## Mus musculus Gatd3 (Glutamine amidotransferase-like class 1 domain-containing protein 3, mitochondrial) (entries 1 to 249 of 499)

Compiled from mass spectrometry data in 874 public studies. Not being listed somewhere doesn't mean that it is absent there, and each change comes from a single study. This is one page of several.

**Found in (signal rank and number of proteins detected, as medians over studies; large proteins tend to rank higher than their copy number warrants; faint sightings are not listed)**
- brown adipose tissue [rank 100 of 4300 (11 studies, middle half 92 to 140)]
- kidney tubules [rank 130 of 6100 (2 studies, 120 to 140)]
- right ventricle [rank 130 of 4800 (4 studies, 89 to 300)]
- left ventricle [rank 130 of 4600 (7 studies, 73 to 310)]
- heart left ventricle [rank 100 of 2500 (8 studies, middle half 84 to 320)]
- heart [rank 130 of 3400 (38 studies, middle half 89 to 170)]
- muscle-tendon junction [rank 140 of 3400 (1 study)]
- adipose tissue [rank 200 of 6500 (1 study)]
- tendon [rank 150 of 3600 (1 study)]
- heart infarct border zone [rank 140 of 2900 (1 study)]
- type II pneumocytes [rank 120 of 1600 (1 study)]
- midbrain [rank 220 of 5100 (1 study)]
- gastric epithelial cells [rank 200 of 4400 (1 study)]
- kidney [rank 240 of 4800 (28 studies, middle half 190 to 290)]
- brain endothelial cells [rank 210 of 3700 (6 studies, 160 to 530)]
- right atrium [rank 260 of 5500 (2 studies, 140 to 370)]
- rectus femoris muscle [rank 180 of 2700 (1 study)]
- cardiomyocytes [rank 140 of 1600 (4 studies, 94 to 170)]
- extensor digitorum longus muscle [rank 210 of 3400 (2 studies, 200 to 220)]
- circle of Willis [rank 230 of 4000 (1 study)]
- soleus muscle [rank 210 of 3500 (8 studies, middle half 180 to 230)]
- left atrium [rank 270 of 5300 (2 studies, 160 to 380)]
- trachea [rank 140 of 1300 (1 study)]
- diaphragm [rank 310 of 6100 (1 study)]
- cortex [rank 200 of 2500 (5 studies, 41 to 1400)]
- Purkinje cells [rank 200 of 2600 (1 study)]
- muscle [rank 240 of 3500 (3 studies, 160 to 310)]
- oocytes and preimplantation embryos [rank 210 of 2600 (1 study)]
- mixed forebrain culture [rank 240 of 3300 (1 study)]
- triceps brachii muscle [rank 190 of 2000 (1 study)]
- subcutaneous adipose tissue [rank 340 of 6200 (2 studies, 230 to 450)]
- intestinal crypts [rank 280 of 4100 (1 study)]
- orthotopic ovarian tumor [rank 140 of 930 (1 study)]
- skeletal muscle [rank 250 of 3200 (17 studies, middle half 200 to 290)]
- sperm [rank 290 of 4200 (3 studies, 220 to 680)]
- visceral adipose tissue [rank 360 of 6300 (2 studies, 190 to 540)]
- quadriceps muscle [rank 260 of 3100 (3 studies, 160 to 310)]
- striatum [rank 320 of 4600 (10 studies, middle half 240 to 400)]
- hippocampus [rank 300 of 4000 (48 studies, middle half 220 to 510)]
- MII oocytes [rank 290 of 3800 (4 studies, 200 to 1100)]
- marginal zone B cells [rank 350 of 4900 (1 study)]
- splenic marginal zone B cells [rank 350 of 4900 (1 study)]
- spinal cord [rank 290 of 3300 (6 studies, 190 to 430)]
- forebrain [rank 350 of 4700 (2 studies, 190 to 520)]
- stomach [rank 450 of 7700 (3 studies, 300 to 950)]
- hypothalamus [rank 320 of 3900 (9 studies, middle half 220 to 480)]
- gastrocnemius muscle [rank 280 of 2700 (7 studies, 230 to 390)]
- oocytes [rank 330 of 3600 (5 studies, 120 to 1600)]
- ventral tegmental area [rank 310 of 3200 (1 study)]
- olfactory bulb [rank 310 of 3200 (2 studies, 220 to 410)]
- brain [rank 370 of 4400 (46 studies, middle half 230 to 520)]
- tibialis anterior muscle [rank 250 of 1900 (4 studies, 130 to 340)]
- cerebral cortex [rank 390 of 4500 (15 studies, middle half 300 to 480)]
- cultured hippocampal neurons [rank 390 of 4400 (1 study)]
- dentate gyrus [rank 360 of 3800 (2 studies, 270 to 460)]
- glomerulus [rank 380 of 4200 (5 studies, 230 to 1300)]
- peritoneal mast cells [rank 410 of 4700 (1 study)]
- epididymal white adipose tissue [rank 420 of 4800 (5 studies, 190 to 780)]
- germinal vesicle oocytes [rank 380 of 3800 (2 studies, 310 to 440)]
- liver [rank 420 of 4400 (96 studies, middle half 320 to 600)]
- frontal cortex [rank 340 of 2800 (2 studies, 280 to 400)]
- corpus callosum [rank 470 of 5100 (2 studies, 390 to 540)]
- 8-cell embryo [rank 280 of 1900 (4 studies, 240 to 610)]
- hippocampal CA pyramidal cell layer [rank 410 of 3800 (1 study)]
- colon epithelium (Mus musculus with Citrobacter rodentium) [rank 530 of 6300 (1 study)]
- astrocytes [rank 550 of 6800 (2 studies, 120 to 980)]
- metaphase II oocytes [rank 270 of 1600 (1 study)]
- mesangial cells [rank 400 of 3500 (1 study)]
- late 2-cell embryo [rank 490 of 5200 (2 studies, 200 to 780)]
- pancreatic islets [rank 510 of 5700 (6 studies, 390 to 1100)]
- aorta [rank 360 of 2800 (6 studies, 280 to 1700)]
- brainstem [rank 390 of 3300 (1 study)]
- 4-cell embryo [rank 280 of 1700 (4 studies, 240 to 480)]
- liver-recruited macrophages [rank 460 of 4600 (1 study)]
- ovary [rank 570 of 6900 (2 studies, 400 to 740)]
- submandibular gland [rank 430 of 3900 (1 study)]
- 1-cell embryo [rank 320 of 2000 (2 studies, 310 to 320)]
- gonadal adipose tissue [rank 570 of 6400 (1 study)]
- prefrontal cortex [rank 530 of 5600 (4 studies, 220 to 780)]
- thalamus [rank 510 of 5200 (2 studies, 370 to 660)]
- subcutaneous white adipose tissue [rank 560 of 6100 (3 studies, 420 to 760)]
- 2-cell embryo [rank 310 of 1800 (2 studies, 270 to 350)]
- kidney glomerulus [rank 680 of 8800 (1 study)]
- microglia [rank 560 of 6000 (9 studies, middle half 510 to 790)]
- hippocampal graft (Homo sapiens with Mus musculus) [rank 640 of 7600 (1 study)]
- pancreas [rank 640 of 7400 (2 studies, 580 to 690)]
- pelvis [rank 580 of 6100 (1 study)]
- late 1-cell embryo [rank 540 of 5200 (2 studies, 230 to 860)]
- motor cortex [rank 340 of 2100 (1 study)]
- primary hepatocytes [rank 530 of 4900 (2 studies, 480 to 580)]
- cerebellum [rank 450 of 3500 (10 studies, middle half 230 to 580)]
- sublingual gland [rank 470 of 3900 (1 study)]
- kidney (Mus musculus with Mouse kidney parvovirus) [rank 350 of 2100 (1 study)]
- full-grown oocytes [rank 440 of 3200 (2 studies, 340 to 530)]
- blood basophils [rank 480 of 3700 (1 study)]
- pancreatic cancer cells [rank 660 of 7100 (1 study)]
- forearm bone [rank 630 of 6400 (1 study)]
- lung [rank 580 of 5400 (20 studies, middle half 470 to 1000)]
- aortic root [rank 390 of 2400 (1 study)]
- morula [rank 390 of 2400 (4 studies, 250 to 610)]
- blastocyst [rank 520 of 4200 (5 studies, 400 to 760)]
- kidney cortex [rank 330 of 1700 (2 studies, 180 to 490)]
- primary neurons [rank 570 of 5000 (2 studies, 380 to 770)]
- medial prefrontal cortex [rank 400 of 2400 (1 study)]
- thoracic aorta [rank 550 of 4400 (2 studies, 320 to 770)]
- cortico-hippocampal neurons [rank 510 of 3800 (1 study)]
- cortical thymic epithelial cells [rank 460 of 2900 (1 study)]
- dentate gyrus granule cell layer [rank 520 of 3700 (1 study)]
- peritoneal exudate cells [rank 580 of 4700 (1 study)]
- thymus [rank 750 of 7800 (3 studies, 610 to 1200)]
- renal proximal tubule cells [rank 390 of 2000 (1 study)]
- spleen B cells [rank 670 of 5900 (2 studies, 640 to 700)]
- colon epithelial cells [rank 600 of 4700 (5 studies, 290 to 2800)]
- cecum [rank 570 of 4200 (1 study)]
- large intestine [rank 750 of 7300 (1 study)]
- cochlea [rank 320 of 1300 (1 study)]
- mini-oocytes [rank 690 of 6000 (1 study)]
- glomeruli [rank 890 of 9700 (1 study)]
- glomerular endothelial cells [rank 570 of 4000 (1 study)]
- activated splenocytes [rank 640 of 5000 (1 study)]
- splenic red pulp macrophages [rank 730 of 6400 (1 study)]
- dorsal root ganglion [rank 800 of 7600 (2 studies, 740 to 850)]
- small intestine [rank 710 of 6000 (2 studies, 640 to 780)]
- J774A.1 cells [rank 720 of 5900 (1 study)]
- gonadal white adipocytes [rank 830 of 7600 (1 study)]
- MIN6 cells [rank 710 of 5600 (2 studies, 520 to 910)]
- skeletal muscle fibers [rank 400 of 1700 (2 studies, 140 to 650)]
- spleen T cells [rank 560 of 3300 (1 study)]
- retina [rank 600 of 3800 (14 studies, middle half 440 to 740)]
- flexor digitorum brevis muscle [rank 400 of 1700 (1 study)]
- sciatic nerve [rank 750 of 5800 (2 studies, 740 to 750)]
- fetal liver HSPCs [rank 600 of 3800 (1 study)]
- superior mesenteric artery [rank 490 of 2400 (1 study)]
- reprogrammed hepatocytes [rank 620 of 3800 (1 study)]
- AML cells [rank 760 of 5600 (1 study)]
- B cells [rank 790 of 6000 (3 studies, 580 to 1600)]
- hippocampal neurons [rank 880 of 7300 (2 studies, 810 to 960)]
- preMegE bone marrow progenitors [rank 670 of 4200 (1 study)]
- Hoxb8-derived macrophages [rank 740 of 5100 (2 studies, 600 to 890)]
- medial forebrain bundle [rank 400 of 1500 (1 study)]
- naive CD8+ T cells [rank 730 of 4700 (2 studies, 490 to 960)]
- hepatocytes [rank 770 of 5300 (4 studies, 150 to 1100)]
- nucleus accumbens [rank 440 of 1700 (4 studies, 260 to 750)]
- bone marrow [rank 710 of 4400 (4 studies, 220 to 1500)]
- cortical GFP-negative cells [rank 670 of 3900 (2 studies, 440 to 900)]
- Y1 cells [rank 630 of 3400 (1 study)]
- C2C12 myotubes [rank 660 of 3700 (4 studies, 360 to 830)]
- femur [rank 660 of 3700 (2 studies, 610 to 710)]
- CD4+ T cells [rank 860 of 6100 (9 studies, middle half 620 to 1600)]
- cultured microglia [rank 930 of 7000 (1 study)]
- preCFU-E bone marrow progenitors [rank 740 of 4400 (1 study)]
- induced regulatory T cells [rank 680 of 3800 (1 study)]
- lacrimal gland [rank 420 of 1500 (1 study)]
- peritoneal macrophages [rank 920 of 6800 (1 study)]
- forebrain excitatory neurons [rank 760 of 4700 (1 study)]
- natural killer cells [rank 760 of 4600 (2 studies, 450 to 1100)]
- B16-F10 cells [rank 970 of 7400 (1 study)]
- spleen [rank 950 of 7000 (10 studies, middle half 810 to 1300)]
- lung fibroblasts [rank 970 of 7100 (1 study)]
- Neuro-2a cells [rank 680 of 3500 (3 studies, 380 to 910)]
- pancreatic epithelial cells [rank 860 of 5400 (1 study)]
- hepatoma cells [rank 1100 of 8600 (1 study)]
- calvaria [rank 790 of 4600 (1 study)]
- activated B cells [rank 1000 of 7800 (2 studies, 840 to 1300)]
- prostate [rank 660 of 3100 (2 studies, 660 to 670)]
- neural retina [rank 940 of 6200 (2 studies, 620 to 1300)]
- aortic arch [rank 540 of 1900 (2 studies, 480 to 590)]
- γδT17 cells [rank 950 of 6100 (1 study)]
- immortalized bone marrow-derived macrophages [rank 820 of 4400 (5 studies, 440 to 1600)]
- intestinal epithelial cells [rank 1100 of 7300 (1 study)]
- lineage-negative bone marrow cells [rank 780 of 4000 (1 study)]
- hematopoietic progenitor cells [rank 1000 of 6600 (1 study)]
- nucleus pulposus [rank 820 of 4300 (1 study)]
- caudate putamen [rank 480 of 1500 (1 study)]
- cornea [rank 420 of 1100 (1 study)]
- ear dermis [rank 560 of 2000 (1 study)]
- ventral mesencephalon [rank 490 of 1500 (1 study)]
- cortical cultures [rank 830 of 4200 (1 study)]
- BMA3.1A7 cells [rank 960 of 5500 (1 study)]
- testis [rank 980 of 5500 (8 studies, middle half 780 to 1200)]
- colon absorptive progenitor cells [rank 540 of 1600 (1 study)]
- Ba/F3 cells [rank 940 of 4900 (3 studies, 620 to 1300)]
- embryonic cerebral cortex [rank 1100 of 6200 (2 studies, 500 to 1600)]
- cortical neurons [rank 940 of 4900 (9 studies, middle half 660 to 1100)]
- colon enterocytes [rank 520 of 1500 (1 study)]
- T cells [rank 1100 of 6100 (3 studies, 830 to 1600)]
- IMG microglial cells [rank 1200 of 7700 (2 studies, 1100 to 1300)]
- CLU177 cells [rank 880 of 4100 (1 study)]
- proximal colon [rank 1100 of 5900 (1 study)]
- KPK cells [rank 830 of 3700 (1 study)]
- naive CD4+ T cells [rank 670 of 2300 (2 studies, 580 to 750)]
- RAW264.7 cells [rank 990 of 5100 (4 studies, 690 to 1400)]
- GT1-7 cells [rank 850 of 3700 (1 study)]
- small cell lung cancer cells [rank 1100 of 5700 (1 study)]
- colon crypt stem cells [rank 560 of 1600 (1 study)]
- distal colon [rank 1100 of 6000 (1 study)]
- alveolar type 2 cells [rank 870 of 3700 (1 study)]
- liver sinusoidal endothelial cells [rank 1200 of 6500 (1 study)]
- neuroblastoma tumor [rank 1300 of 8200 (2 studies, 1300 to 1400)]
- suprachiasmatic nucleus [rank 570 of 1500 (1 study)]
- intestine [rank 1100 of 6000 (4 studies, 150 to 1600)]
- KP-1 cells [rank 880 of 3600 (1 study)]
- mIMCD-3 cells [rank 1000 of 5100 (2 studies, 1000 to 1100)]
- spermatocytes [rank 1200 of 7000 (1 study)]
- gonadal white adipose tissue [rank 490 of 1000 (1 study)]
- blood progenitor cells [rank 1400 of 8300 (1 study)]
- fibroblasts [rank 1200 of 6400 (2 studies, 1100 to 1400)]
- back skin dermis [rank 660 of 1900 (1 study)]
- heart endothelial cells [rank 440 of 820 (1 study)]
- bEnd.3 cells [rank 1100 of 5300 (2 studies, 1000 to 1200)]
- spinal cord neural stem cells [rank 1100 of 5400 (1 study)]
- Hoxb8-FL cells [rank 810 of 2600 (1 study)]
- splenic CD4+ T cells [rank 650 of 1700 (1 study)]
- colon [rank 940 of 3400 (11 studies, middle half 700 to 980)]
- cortical cultures (Mus musculus with Human alphaherpesvirus 1) [rank 1000 of 4100 (1 study)]
- osteoclasts [rank 950 of 3400 (1 study)]
- BV-2 cells [rank 1300 of 6000 (3 studies, 1100 to 2600)]
- back skin [rank 980 of 3600 (1 study)]
- blood myeloid cells [rank 1300 of 6000 (1 study)]
- pancreatic cancer organoids [rank 1200 of 5100 (1 study)]
- pancreatic beta cells [rank 860 of 2700 (2 studies, 140 to 1600)]
- pluripotent stem cells [rank 1400 of 7000 (1 study)]
- bone marrow-derived dendritic cells (Mus musculus with Murine coronavirus) [rank 840 of 2600 (1 study)]
- bone marrow-derived dendritic cells [rank 900 of 2900 (2 studies, 740 to 1100)]
- calvarial osteoblasts [rank 1200 of 4800 (1 study)]
- alveolar macrophages [rank 1100 of 4000 (1 study)]
- LSK hematopoietic stem and progenitor cells [rank 660 of 1500 (1 study)]
- lens [rank 950 of 3100 (2 studies, 880 to 1000)]
- small intestine epithelium [rank 1100 of 4200 (2 studies, 860 to 1400)]
- cerebrospinal fluid [rank 750 of 1800 (1 study)]
- mast cells [rank 1400 of 6600 (1 study)]
- forepaw [rank 1100 of 3500 (1 study)]
- CD8+ T cells [rank 1400 of 6500 (14 studies, middle half 1100 to 1700)]
- intestinal organoids [rank 1200 of 4600 (3 studies, 1000 to 2300)]
- cardiac outflow tract [rank 1400 of 6200 (1 study)]
- bone marrow-derived macrophages [rank 1200 of 4300 (12 studies, middle half 830 to 1400)]
- embryo head [rank 1600 of 7400 (1 study)]
- kidney abscess (Mus musculus with Staphylococcus aureus) [rank 860 of 2100 (1 study)]
- spinal cord stem cell cultures [rank 1300 of 4900 (1 study)]
- dorsal root ganglion macrophages [rank 820 of 1900 (1 study)]
- skin [rank 960 of 2600 (3 studies, 830 to 1400)]
- ML-1 cells [rank 1600 of 7000 (1 study)]
- spinal cord macrophages [rank 1800 of 8400 (1 study)]
- EpH4 cells [rank 830 of 1800 (1 study)]
- lung endothelial cells [rank 590 of 900 (1 study)]
- preosteoclasts [rank 1500 of 5600 (1 study)]
- lung neutrophils [rank 1200 of 4000 (2 studies, 530 to 2000)]
- abscess interface (Mus musculus with Staphylococcus aureus) [rank 930 of 2200 (1 study)]
- Paneth cells (Mus musculus with Salmonella enterica) [rank 1300 of 4600 (1 study)]